Homo sapiens MOB3B – MOB kinase activator 3B

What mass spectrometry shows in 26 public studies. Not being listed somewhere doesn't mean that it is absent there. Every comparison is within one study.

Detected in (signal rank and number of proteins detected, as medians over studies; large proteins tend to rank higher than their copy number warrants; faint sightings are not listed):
BT-549 cells  no. 2000 of 7000 (1 study)
lymphoma cell lines  no. 2400 of 9100 (1 study)
SEM cells  no. 3700 of 8100 (1 study)
jejunal enterocytes  no. 3400 of 6200 (1 study)
jejunal mucosa  no. 3700 of 6400 (1 study)
MEG-01 cells  no. 4100 of 7400 (1 study)
induced pluripotent stem cells  no. 4300 of 8000 (4 studies, 3600 to 4800)
H460 cells  no. 4200 of 6500 (1 study)
white matter  no. 4500 of 6900 (1 study)
SW1463 cells  no. 5400 of 8600 (1 study)
HAP1 cells  no. 5600 of 8900 (2 studies, 4900 to 6400)
HEK293 cells  no. 5400 of 7700 (1 study)

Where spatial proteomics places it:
cytosol  NCI-H2009 cells

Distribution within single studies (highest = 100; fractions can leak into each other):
HCC1187 cells 100, SK-BR-3 cells 92, HCC70 cells 51, HCC1937 cells 50, down to MCF7 cells 13
MHH-CALL-4 cells 100, COG-LL-355h cells 76, Kasumi-10 cells 75, REH cells 70, down to TALL-104 cells 10

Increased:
embryoid body differentiation vs undifferentiated stem cells — embryoid bodies differentiated from human H9 embryonic stem cells vs human H9 embryonic stem cells — 1.3x (n=3)
IFNγ vs untreated — human HAP1 wild-type cells — 2x (n=3)
iPSC 201B7 vs parental dermal fibroblasts — human induced pluripotent stem cells 201B7 vs human dermal fibroblasts HDF1388 in culture — quantified only in iPSC (n=3)
day 17 of differentiation vs day 0 — human induced pluripotent stem cells differentiated into keratinocytes in culture — 1.9x (n=5)
passage 0 vs day 17 of differentiation — human induced pluripotent stem cells differentiated into keratinocytes in culture — 1.8x (n=5)
day 3 vs day 0 of neuronal induction, 2D culture — human ReNcell neural stem cells differentiated into neurons — 3x (n=2)
day 8 vs day 0 of neuronal induction, 2D culture — human ReNcell neural stem cells differentiated into neurons — 3.4x (n=2)
day 18 vs day 0 of neuronal induction, 2D culture — human ReNcell neural stem cells differentiated into neurons — 2.2x (n=2)
day 3 vs day 0 of neuronal induction, 3D culture — human ReNcell neural stem cells differentiated into neurons — 2x (n=2); this study has 2 more such comparisons
CTCF degradation by IAA (24 h) vs untreated — human SEM B-cell acute lymphoblastic leukemia cells carrying an auxin-inducible degron on CTCF — 1.4x (n=3)
CTCF degradation by IAA (48 h) vs untreated — human SEM B-cell acute lymphoblastic leukemia cells carrying an auxin-inducible degron on CTCF — 1.8x (n=3)

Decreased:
EBV infection (2 days) vs uninfected — primary B cells isolated from human peripheral blood and cultured — 2.3x (n=3)
EBV infection (4 days) vs uninfected — primary B cells isolated from human peripheral blood and cultured — 2.9x (n=3)
EBV infection (7 days) vs uninfected — primary B cells isolated from human peripheral blood and cultured — 2.6x (n=3)
EBV infection (14 days) vs uninfected — primary B cells isolated from human peripheral blood and cultured — 3.8x (n=3)
EBV infection (28 days) vs uninfected — primary B cells isolated from human peripheral blood and cultured — 4.3x (n=3)
invasive carcinoma vs FOXJ1-negative epithelium — laser-microdissected epithelial cells from human fallopian tube lesions and high-grade serous carcinoma — 1.5x (n=6)
day 7 of neuronal induction vs undifferentiated iPSCs — human iPSC-derived cells carrying doxycycline-inducible NGN2, cultured feeder-free — quantified only in iPSC (n=3)
iPSC-derived endothelial cells (day 21) vs undifferentiated iPSCs — human iPSC-derived endothelial cells vs human induced pluripotent stem cells — quantified only in iPSC (n=3)
day 3 of neuronal differentiation vs undifferentiated iPSCs — human KOLF2.1J iPSCs differentiated into neurons in culture — 2.7x (n=5)
day 7 of neuronal differentiation vs undifferentiated iPSCs — human KOLF2.1J iPSCs differentiated into neurons in culture — 6.2x (n=5)
day 10 of neuronal differentiation vs undifferentiated iPSCs — human KOLF2.1J iPSCs differentiated into neurons in culture — 2.5x (n=5)
day 4 of differentiation vs day 0 iPSCs — human Ff-I01 iPSCs differentiated into hepatocyte-like cells in 2D culture — 4.1x (n=2)
day 7 of differentiation vs day 0 iPSCs — human Ff-I01 iPSCs differentiated into hepatocyte-like cells in 2D culture — 4.5x (n=3)
day 9 of differentiation vs day 0 iPSCs — human Ff-I01 iPSCs differentiated into hepatocyte-like cells in 2D culture — 3.3x (n=3)
day 11 of differentiation vs day 0 iPSCs — human Ff-I01 iPSCs differentiated into hepatocyte-like cells in 2D culture — 2.4x (n=3)
day 13 of differentiation vs day 0 iPSCs — human Ff-I01 iPSCs differentiated into hepatocyte-like cells in 2D culture — 2.3x (n=3)

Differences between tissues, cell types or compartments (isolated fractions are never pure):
nucleus vs cytosol — human neural stem cells — 2.7x lower (n=4)